# Proteins in organelle fractions from castor bean (Ricinus communis) seedling endosperm (rows 1–398 of 2790)

Endosperm was taken from 5-day-old castor bean seedlings grown in the dark, at the stage when the seed's stored oil is being broken down to feed the growing embryo. Organelles were separated on a sucrose density gradient, and both whole fractions and their membrane-enriched portions were analysed. The fractions together cover peroxisomes (glyoxysomes), mitochondria and plastids, with other compartments mixed in. Because this is a pool of organelle-enriched fractions, protein abundances reflect the enrichment rather than the makeup of whole endosperm cells.

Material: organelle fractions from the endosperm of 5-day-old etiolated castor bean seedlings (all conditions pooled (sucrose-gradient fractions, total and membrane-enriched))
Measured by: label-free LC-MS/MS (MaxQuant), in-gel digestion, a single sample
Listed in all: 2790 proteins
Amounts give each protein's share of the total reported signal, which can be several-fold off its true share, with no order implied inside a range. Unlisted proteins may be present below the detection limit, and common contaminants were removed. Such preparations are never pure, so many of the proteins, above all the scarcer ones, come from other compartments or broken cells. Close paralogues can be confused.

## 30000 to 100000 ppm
ADP/ATP translocase (RCOM_0404010)
3-hydroxyacyl-CoA dehyrogenase, putative (RCOM_0681710)
Acyl-CoA dehydrogenase (RCOM_0682080)
Isocitrate lyase (RCOM_1362920)
Malate synthase (RCOM_1506900)

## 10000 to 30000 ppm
ATP synthase subunit alpha (atp1)
Vignain (CYSEP)
ATP synthase subunit beta (RCOM_0275220)
Malate dehydrogenase (RCOM_0339260)
Voltage-dependent anion-selective channel, putative (RCOM_0697980)
Catalase (RCOM_0873840)
H(+)-exporting diphosphatase (RCOM_0901800)
3-ketoacyl-CoA thiolase B, putative (RCOM_1020840)
Acyl-coenzyme A oxidase (RCOM_1119640)
Mitochondrial phosphate carrier protein, putative (RCOM_1445550)
Catalase (RCOM_1601030)
Peroxisomal biogenesis factor, putative (RCOM_1613770)

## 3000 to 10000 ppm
ATP synthase protein MI25 (atp4)
Ribulose bisphosphate carboxylase large chain (rbcL)
Mitochondrial uncoupling protein, putative (RCOM_0085470)
Dolichyl-diphosphooligosaccharide--protein glycosyltransferase subunit 2 (RCOM_0260320)
Aspartate aminotransferase (RCOM_0323510)
Citrate synthase (RCOM_0397500)
Glutelin type-A 3, putative (RCOM_0400470)
oxoglutarate dehydrogenase (succinyl-transferring) (RCOM_0465620)
Aconitate hydratase (RCOM_0487910)
Aldehyde dehydrogenase, putative (RCOM_0527300)
Tonoplast intrinsic protein, putative (RCOM_0612670)
(S)-2-hydroxy-acid oxidase (RCOM_0631490)
Enoyl-CoA hydratase (RCOM_0681720)
Long-chain-fatty-acid CoA ligase, putative (RCOM_0691170)
Carboxypeptidase (RCOM_0721950)
Glycine cleavage system P protein (RCOM_0797460)
Aspartate aminotransferase (RCOM_0802970)
Alcohol dehydrogenase, putative (RCOM_0813710)
Heat shock protein, putative (RCOM_0817860)
Voltage-dependent anion-selective channel, putative (RCOM_0854900)
ADP,ATP carrier protein (RCOM_0897010)
Long-chain-fatty-acid--CoA ligase (RCOM_0914000)
Chaperonin-60kD, ch60, putative (RCOM_1023530)
Cytochrome P450, putative (RCOM_1084110)
ATP synthase subunit gamma (RCOM_1107030)
Prohibitin (RCOM_1171660)
ADP/ATP translocase (RCOM_1173510)
fumarate hydratase (RCOM_1179670)
Mitochondrial oxoglutarate/malate carrier protein, putative (RCOM_1361330)
Aminobutyrate aminotransferase, putative (RCOM_1392960)
Mitochondrial Rho GTPase (RCOM_1431430)
ATP-binding cassette transporter, putative (RCOM_1490000)
Calnexin, putative (RCOM_1503060)
Glyceraldehyde-3-phosphate dehydrogenase (RCOM_1507100)
Malate dehydrogenase (RCOM_1520380)
Cytochrome C1, putative (RCOM_1679010)
Prohibitin (RCOM_1679310)
Ribosome-inactivating protein (RCOM_2160110)
H(+)-exporting diphosphatase (vp1)

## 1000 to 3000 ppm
Cytochrome b (cob)
NADH-ubiquinone oxidoreductase chain 5 (nad5)
Aquaporin (Pip1-1)
glycerophosphodiester phosphodiesterase (RCOM_0046160)
Alpha/beta hydrolase domain containing protein 1,3, putative (RCOM_0134670)
Acyl-CoA dehydrogenase, putative (RCOM_0186930)
phosphoenolpyruvate carboxykinase (ATP) (RCOM_0188120)
Succinate--CoA ligase (RCOM_0258610)
Transmembrane 9 superfamily member (RCOM_0321070)
Rubisco subunit binding-protein alpha subunit, ruba, putative (RCOM_0335000)
Rubisco subunit binding-protein beta subunit, rubb, putative (RCOM_0342910)
S-adenosylmethionine-dependent methyltransferase, putative (RCOM_0400500)
ATP synthase delta chain, putative (RCOM_0403060)
NADH-ubiquinone oxidoreductase, putative (RCOM_0458390)
ATP synthase 24 kDa subunit, mitochondrial (RCOM_0462620)
ATP-binding cassette transporter, putative (RCOM_0471430)
ATP-binding cassette transporter, putative (RCOM_0471650)
Heat shock protein, putative (RCOM_0483320)
Legumin B, putative (RCOM_0488460)
Adenosylhomocysteinase (RCOM_0523500)
Mitochondrial processing peptidase beta subunit, putative (RCOM_0525560)
NADH-ubiquinone oxidoreductase 39 kD subunit, putative (RCOM_0541790)
Succinate dehydrogenase [ubiquinone] flavoprotein subunit, mitochondrial (RCOM_0566460)
Voltage-dependent anion-selective channel, putative (RCOM_0580080)
Transmembrane protein 214-A (RCOM_0629290)
Elongation factor Tu (RCOM_0648170)
Acetyltransferase component of pyruvate dehydrogenase complex (RCOM_0654800)
Pyruvate dehydrogenase E1 component subunit alpha (RCOM_0699730)
ATP synthase subunit d, mitochondrial (RCOM_0713220)
Glycerol-3-phosphate dehydrogenase (RCOM_0722140)
Sorting and assembly machinery (Sam50) protein, putative (RCOM_0734280)
Mitochondrial respiratory chain complexes assembly protein AFG3, putative (RCOM_0761610)
Peptide transporter, putative (RCOM_0776160)
Transmembrane 9 superfamily member (RCOM_0777150)
ER membrane protein complex subunit 1 (RCOM_0802660)
60S ribosomal protein L4, putative (RCOM_0819810)
Sorting and assembly machinery (Sam50) protein, putative (RCOM_0839750)
Acetyl-CoA acetyltransferase, mitochondrial, putative (RCOM_0860740)
Aspartic proteinase, putative (RCOM_0903730)
60S ribosomal protein L3, putative (RCOM_0959710)
Dihydrolipoyl dehydrogenase (RCOM_1002450)
O-methyltransferase, putative (RCOM_1015530)
Protein disulfide-isomerase (RCOM_1030540)
Mitochondrial processing peptidase alpha subunit, putative (RCOM_1048840)
3-hydroxyacyl-CoA dehyrogenase, putative (RCOM_1052220)
NADH dehydrogenase [ubiquinone] flavoprotein 1, mitochondrial (RCOM_1080980)
ABC-type xenobiotic transporter (RCOM_1092320)
Uncharacterized protein (RCOM_1095210)
Protein TIC110, chloroplastic (RCOM_1135520)
ATP binding protein, putative (RCOM_1188330)
Legumin A, putative (RCOM_1213560)
Legumin A, putative (RCOM_1213580)
Heat shock protein, putative (RCOM_1248100)
Preprotein translocase secy subunit, putative (RCOM_1251830)
Nicalin (RCOM_1282190)
Aspartic proteinase, putative (RCOM_1303660)
Heat shock protein, putative (RCOM_1312280)
5-methyltetrahydropteroyltriglutamate--homocysteine S-methyltransferase (RCOM_1321820)
40S ribosomal protein S4 (RCOM_1378650)
GPI-anchored protein (RCOM_1431380)
Cytochrome b-c1 complex subunit Rieske, mitochondrial (RCOM_1445040)
Translocon-associated protein, beta subunit, putative (RCOM_1445980)
V-type proton ATPase subunit a (RCOM_1449140)
Fructose-bisphosphate aldolase (RCOM_1450320)
Mitochondrial import receptor subunit tom40, putative (RCOM_1454110)
Mitochondrial processing peptidase alpha subunit, putative (RCOM_1487760)
Phosphotransferase (RCOM_1488780)
Tonoplast intrinsic protein, putative (RCOM_1492500)
Mitochondrial phosphate carrier protein, putative (RCOM_1504210)
Peroxisomal membrane protein PEX14 (RCOM_1510590)
Betaine-aldehyde dehydrogenase, putative (RCOM_1512620)
NADH-ubiquinone reductase complex 1 MLRQ subunit (RCOM_1512780)
H(\+)-transporting atpase plant/fungi plasma membrane type, putative (RCOM_1513370)
1-pyrroline-5-carboxylate dehydrogenase, putative (RCOM_1513940)
Lipoxygenase (RCOM_1528960)
Stomatin-1, putative (RCOM_1536870)
V-type proton ATPase catalytic subunit A (RCOM_1573740)
40S ribosomal protein S2, putative (RCOM_1577790)
SLH domain-containing protein (RCOM_1583400)
Voltage-dependent anion-selective channel, putative (RCOM_1587520)
Cytochrome P450, putative (RCOM_1593180)
Outer envelope pore protein 24, chloroplastic (RCOM_1593920)
Protein yrdA, putative (RCOM_1594910)
Endoplasmin, putative (RCOM_1598250)
Dolichyl-diphosphooligosaccharide--protein glycosyltransferase subunit 1 (RCOM_1601890)
transketolase (RCOM_1611360)
Acetyl-CoA synthetase, putative (RCOM_1618780)
Flavin-containing monooxygenase (RCOM_1627890)
Plasma membrane ATPase (RCOM_1643620)
Triose phosphate/phosphate translocator, chloroplast, putative (RCOM_1673220)
Chaperonin-60kD, ch60, putative (RCOM_1722530)
Citrate synthase (RCOM_1774340)
Cytochrome c oxidase subunit 2 (RCOM_2040580)
Cytochrome c oxidase subunit 3 (RCOM_2040800)
Ricin (RCOM_2159910)

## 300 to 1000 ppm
Catalase isozyme 1 (CAT1)
Diacylglycerol O-acyltransferase 2 (DGAT2)
1-acylglycerol-3-phosphate O-acyltransferase (LPAAT2)
Acyl-CoA:lysophosphatidylcholine acyltransferase (LPCAT)
NADH dehydrogenase subunit 2 (nad2)
NADH dehydrogenase subunit 7 (nad7)
Aquaporin (Pip2-1)
Aquaporin PIP2.1, putative (PIP2:1)
Triosephosphate isomerase, putative (RCOM_0000900)
Pentatricopeptide repeat-containing protein, putative (RCOM_0024330)
Amine oxidase (RCOM_0024700)
40S ribosomal protein S5, putative (RCOM_0037210)
60S ribosomal protein L21, putative (RCOM_0042160)
40S ribosomal protein S8 (RCOM_0046320)
Xylose isomerase (RCOM_0077940)
Dolichyl-diphosphooligosaccharide--protein glycosyltransferase subunit 1 (RCOM_0092950)
Heat shock protein, putative (RCOM_0104810)
Cytochrome B5 isoform 1, putative (RCOM_0144390)
Grave disease carrier protein, putative (RCOM_0149870)
Alanine-glyoxylate aminotransferase, putative (RCOM_0193980)
NADH-ubiquinone oxidoreductase 12 kDa subunit, mitochondrial, putative (RCOM_0200060)
NADH-cytochrome b5 reductase (RCOM_0221090)
Prolyl endopeptidase (RCOM_0246170)
PNPLA domain-containing protein (RCOM_0254330)
Transporter ATM1, mitochondrial, putative (RCOM_0261010)
Protein ROOT HAIR DEFECTIVE 3 homolog (RCOM_0312010)
Transmembrane 9 superfamily member (RCOM_0312330)
60S ribosomal protein L9, putative (RCOM_0342660)
STI1 domain-containing protein (RCOM_0371600)
Enolase (RCOM_0382120)
Fructose-bisphosphate aldolase (RCOM_0383870)
Malate dehydrogenase (RCOM_0400340)
Legumin B, putative (RCOM_0400460)
Protein translocase, putative (RCOM_0413450)
ATP-binding cassette transporter, putative (RCOM_0471660)
AMP dependent CoA ligase, putative (RCOM_0473330)
Serine hydroxymethyltransferase (RCOM_0482360)
L-ascorbate peroxidase (RCOM_0491260)
Catalytic, putative (RCOM_0492080)
Ribosomal protein S9, putative (RCOM_0497330)
Catalytic, putative (RCOM_0516650)
Methyltransferase (RCOM_0519450)
Isocitrate dehydrogenase, putative (RCOM_0519460)
Uncharacterized protein (RCOM_0522430)
UDP-glucuronate 5-epimerase, putative (RCOM_0523750)
Succinate dehydrogenase [ubiquinone] iron-sulfur subunit, mitochondrial (RCOM_0530950)
Protein MSP1, putative (RCOM_0536080)
Dolichyl-diphosphooligosaccharide--protein glycosyltransferase 48 kDa subunit (RCOM_0553160)
Cytochrome c oxidase subunit 5C (RCOM_0557130)
40S ribosomal protein S18, putative (RCOM_0557270)
40S ribosomal protein S26 (RCOM_0561540)
Aldehyde dehydrogenase (RCOM_0563960)
L-ascorbate peroxidase (RCOM_0564070)
Receptor for activated protein kinase C, putative (RCOM_0571360)
Fructose-bisphosphate aldolase (RCOM_0577600)
Protein PHLOEM PROTEIN 2-LIKE A10 (RCOM_0581610)
DUF7906 domain-containing protein (RCOM_0589300)
3-hydroxyacyl-CoA dehyrogenase, putative (RCOM_0589820)
60S acidic ribosomal protein P0 (RCOM_0592410)
Succinate semialdehyde dehydrogenase, putative (RCOM_0605750)
NADH:ubiquinone reductase (non-electrogenic) (RCOM_0612620)
Leucine aminopeptidase, putative (RCOM_0623200)
Ornithine aminotransferase (RCOM_0631280)
60S ribosomal protein L18a, putative (RCOM_0632990)
40S ribosomal protein S11, putative (RCOM_0658740)
Protein TRIGALACTOSYLDIACYLGLYCEROL 4, chloroplastic (RCOM_0658810)
Translocon-associated protein subunit alpha (RCOM_0660600)
Structural constituent of ribosome, putative (RCOM_0678580)
Superoxide dismutase (RCOM_0689650)
Import inner membrane translocase subunit (RCOM_0690330)
Quinone oxidoreductase, putative (RCOM_0690380)
Transmembrane 9 superfamily member (RCOM_0701700)
Heat shock protein, putative (RCOM_0759010)
Transmembrane 9 superfamily member (RCOM_0776940)
Transmembrane 9 superfamily member (RCOM_0777160)
Uncharacterized protein (RCOM_0792900)
Protein YME1, putative (RCOM_0797270)
NADH-plastoquinone oxidoreductase, putative (RCOM_0798140)
Zinc metalloprotease, putative (RCOM_0813880)
Glutamyl-tRNA(Gln) amidotransferase subunit A, putative (RCOM_0817310)
methylmalonate-semialdehyde dehydrogenase (CoA acylating) (RCOM_0818850)
40S ribosomal protein S9, putative (RCOM_0835620)
Methyltransferase (RCOM_0836310)
Clathrin heavy chain (RCOM_0838580)
Cytochrome P450, putative (RCOM_0841580)
Nicotinate-nucleotide pyrophosphorylase [carboxylating] (RCOM_0842640)
Prolactin regulatory element-binding protein, putative (RCOM_0843720)
NADH-cytochrome B5 reductase, putative (RCOM_0845080)
Formate dehydrogenase, mitochondrial (RCOM_0850640)
Alpha-mannosidase (RCOM_0852760)
60S ribosomal protein L7, putative (RCOM_0856470)
Protein dif-1, putative (RCOM_0864750)
Methyltransferase (RCOM_0865610)
6-phosphogluconate dehydrogenase, decarboxylating (RCOM_0901440)
Mitochondrial pyruvate carrier (RCOM_0902800)
40S ribosomal protein S3a (RCOM_0911410)
Peroxisomal membrane protein pmp34, putative (RCOM_0913760)
H(\+)-transporting atpase plant/fungi plasma membrane type, putative (RCOM_0918380)
Transmembrane 9 superfamily member (RCOM_0920870)
allantoinase (RCOM_0936030)
Oligosaccharyltransferase complex subunit OSTC (RCOM_0943700)
Succinate dehydrogenase subunit 6, mitochondrial (RCOM_0954650)
Calcium ion binding protein, putative (RCOM_0958730)
60S ribosomal protein L10, putative (RCOM_0962270)
Mitochondrial ATP synthase 6 kDa subunit (RCOM_0983170)
MICOS complex subunit MIC60 (RCOM_0985500)
Periplasmic beta-glucosidase, putative (RCOM_0999830)
AMP dependent ligase, putative (RCOM_0999850)
3-hydroxybutyryl-CoA dehydratase, putative (RCOM_1000650)
Malate dehydrogenase (RCOM_1014110)
Elongation factor 1-alpha (RCOM_1019090)
60S ribosomal protein L13a, putative (RCOM_1019840)
NADH dehydrogenase [ubiquinone] 1 alpha subcomplex subunit 13 (RCOM_1023540)
CBS domain-containing protein (RCOM_1027650)
Long-chain-fatty-acid CoA ligase, putative (RCOM_1032290)
Methyltransferase (RCOM_1036160)
40S ribosomal protein S6 (RCOM_1037060)
40S ribosomal protein S3, putative (RCOM_1045920)
Hydrogen-transporting ATP synthase, rotational mechanism, putative (RCOM_1048140)
Sodium-bile acid cotransporter, putative (RCOM_1054130)
Chaperone protein dnaJ, putative (RCOM_1060980)
Monodehydroascorbate reductase, putative (RCOM_1063930)
Methyltransferase (RCOM_1065260)
Mitochondrial proton/calcium exchanger protein (RCOM_1076740)
Delta3,5-delta2,4-dienoyl-CoA isomerase, mitochondrial, putative (RCOM_1078730)
Peptidase M28 domain-containing protein (RCOM_1080700)
Mannosyl-oligosaccharide glucosidase (RCOM_1080760)
adenylate kinase (RCOM_1081020)
Steroid dehydrogenase, putative (RCOM_1082860)
Cysteine protease, putative (RCOM_1083340)
Early nodulin, putative (RCOM_1121980)
Aquaporin sip2.1, putative (RCOM_1122490)
60S ribosomal protein L14, putative (RCOM_1169110)
Elongation factor G, mitochondrial (RCOM_1173940)
Cleft lip and palate transmembrane protein, putative (RCOM_1176790)
Sucrose synthase (RCOM_1179090)
40S ribosomal protein S7 (RCOM_1198120)
Ribosomal protein L5, putative (RCOM_1211400)
Calcium-transporting atpase 4, endoplasmic reticulum-type, putative (RCOM_1263850)
40S ribosomal protein SA (RCOM_1264680)
60S ribosomal protein L10a, putative (RCOM_1281610)
40S ribosomal protein S14, putative (RCOM_1281840)
Dihydrolipoamide acetyltransferase component of pyruvate dehydrogenase complex (RCOM_1292180)
dihydrolipoyllysine-residue succinyltransferase (RCOM_1303600)
Transferase, putative (RCOM_1312160)
Glutamine-dependent NAD(+) synthetase (RCOM_1312400)
Starch synthase, chloroplastic/amyloplastic (RCOM_1314050)
60S ribosomal protein L13 (RCOM_1318700)
V-type proton ATPase subunit H (RCOM_1327460)
Ubiquitin, putative (RCOM_1344350)
Carboxypeptidase regulatory region-containingprotein, putative (RCOM_1346540)
Peptidyl-prolyl cis-trans isomerase (RCOM_1346570)
Uncharacterized protein (RCOM_1347140)
ATOZI1, putative (RCOM_1354880)
Isocitrate dehydrogenase, putative (RCOM_1355470)
Coiled-coil domain-containing protein 47 (RCOM_1374130)
Sugar transporter, putative (RCOM_1386130)
Ribosomal protein L15 (RCOM_1389100)
NADH-ubiquinone oxidoreductase 21kDa subunit N-terminal domain-containing protein (RCOM_1393780)
Peroxisomal membrane protein pmp34, putative (RCOM_1431420)
60S ribosomal protein L18, putative (RCOM_1433890)
Calreticulin (RCOM_1434770)
Pyruvate dehydrogenase E1 component subunit beta (RCOM_1437610)
Cytochrome b-c1 complex subunit Rieske, mitochondrial (RCOM_1438410)
Pentatricopeptide repeat-containing protein, putative (RCOM_1468960)
Uncharacterized protein (RCOM_1469480)
malate dehydrogenase (RCOM_1471880)
Multicopper oxidase, putative (RCOM_1500220)
Transmembrane protein 135 N-terminal domain-containing protein (RCOM_1502640)
Glutamate dehydrogenase (RCOM_1502760)
ATP-dependent clp protease, putative (RCOM_1504150)
Protein yrdA, putative (RCOM_1505640)
adenylate kinase (RCOM_1506690)
1,3-beta-glucan synthase (RCOM_1507480)
Fe-S metabolism associated domain-containing protein (RCOM_1508290)
quinolinate synthase (RCOM_1508300)
Aldehyde dehydrogenase, putative (RCOM_1511330)
Succinate dehydrogenase (RCOM_1512000)
Protein translocase, putative (RCOM_1537630)
60S ribosomal protein L8, putative (RCOM_1544580)
Long-chain-fatty-acid CoA ligase, putative (RCOM_1553230)
N-acyl-aliphatic-L-amino acid amidohydrolase (RCOM_1565970)
CYP726A16 (RCOM_1574220)
Phosphoglycerate kinase (RCOM_1574570)
Eukaryotic translation elongation factor, putative (RCOM_1575900)
60S ribosomal protein L27 (RCOM_1576060)
Sorting and assembly machinery (Sam50) protein, putative (RCOM_1577380)
Heat shock protein binding protein, putative (RCOM_1581960)
phosphoenolpyruvate carboxykinase (ATP) (RCOM_1584090)
Sterol carrier, putative (RCOM_1590640)
Succinate dehydrogenase subunit 5, mitochondrial (RCOM_1591270)
60S ribosomal protein L11, putative (RCOM_1594400)
Protein yrdA, putative (RCOM_1594920)
Cytochrome P450, putative (RCOM_1596820)
Vacuolar proton pump subunit B (RCOM_1599410)
UTP--glucose-1-phosphate uridylyltransferase (RCOM_1605130)
Malate dehydrogenase (RCOM_1609380)
Arginase, putative (RCOM_1611220)
FAS1 domain-containing protein (RCOM_1612500)
Methyltransferase (RCOM_1613820)
Glutathione-regulated potassium-efflux system protein kefB, putative (RCOM_1614600)
Cysteine synthase (RCOM_1615850)
CAAX prenyl protease (RCOM_1616330)
3-methyl-2-oxobutanoate hydroxymethyltransferase (RCOM_1616690)
SPFH domain-containing protein 2, putative (RCOM_1620900)
factor independent urate hydroxylase (RCOM_1653970)
Peroxisomal abc transporter, putative (RCOM_1662980)
Succinate--CoA ligase (RCOM_1669290)
Trypsin domain-containing protein, putative (RCOM_1673920)
Glutathione-s-transferase theta, gst, putative (RCOM_1686420)
Aquaporin PIP1.3, putative (RCOM_1687030)
Aminopeptidase, putative (RCOM_1687220)
Monodehydroascorbate reductase, putative (RCOM_1688340)
Reticulon-like protein (RCOM_1689400)
Grave disease carrier protein, putative (RCOM_1691120)
Strictosidine synthase, putative (RCOM_1758470)
Protein TIC 214 (ycf1)

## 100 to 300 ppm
Saccharopine dehydrogenase NADP binding domain-containing protein (RCOM_0169130)
SSD domain-containing protein (RCOM_0512970)
ATP synthase delta chain, mitochondrial, putative (RCOM_0520230)
Cytochrome P450, putative (RCOM_0520560)
Glucose-6-phosphate/phosphate translocator 1, chloroplast, putative (RCOM_0587770)
Malic enzyme (RCOM_0658870)
Dead box ATP-dependent RNA helicase, putative (RCOM_0671940)
Acyl-CoA dehydrogenase (RCOM_0682070)
Major allergen Pru ar, putative (RCOM_0683220)
Cytochrome P450, putative (RCOM_0794410)
D-3-phosphoglycerate dehydrogenase (RCOM_0811570)
Amidase, putative (RCOM_0824980)
L-aspartate oxidase (RCOM_0850500)
Aminomethyltransferase (RCOM_0903840)
Ubiquinol-cytochrome c reductase complex 14 kDa protein, putative (RCOM_0925050)
Dolichyl-diphosphooligosaccharide--protein glycosyltransferase 48 kDa subunit (RCOM_0937690)
DUF7906 domain-containing protein (RCOM_1000720)
Sphingosine phosphate lyase, putative (RCOM_1079290)
Transferase, putative (RCOM_1311840)
ATP synthase subunit d, mitochondrial (RCOM_1399280)
Acyl-CoA dehydrogenase, putative (RCOM_1400460)
Short chain dehydrogenase, putative (RCOM_1431360)
Glycine-rich RNA-binding protein, putative (RCOM_1469720)
60S ribosomal protein L28, putative (RCOM_1485620)
Mitochondrial carnitine/acylcarnitine carrier protein, putative (RCOM_1494540)
Steroid binding protein, putative (RCOM_1496460)
Proteasome-activating nucleotidase, putative (RCOM_1576310)
Peroxisomal biogenesis factor, putative (RCOM_1593780)
Non-specific lipid-transfer protein (RCOM_1608560)
40S ribosomal protein S13, putative (RCOM_1611610)

Glyoxylate-cycle and beta-oxidation enzymes lead the list, together with catalase: malate synthase, isocitrate lyase, acyl-CoA oxidase, 3-ketoacyl-CoA thiolase and catalase, as expected for fat-mobilizing glyoxysomes. Mitochondrial carriers and ATP synthase subunits also rank high, including ADP/ATP translocases, the phosphate carrier, an uncoupling protein and porins. A ricin-type ribosome-inactivating protein and a storage glutelin appear among the more abundant proteins, likely carried over from storage-protein bodies.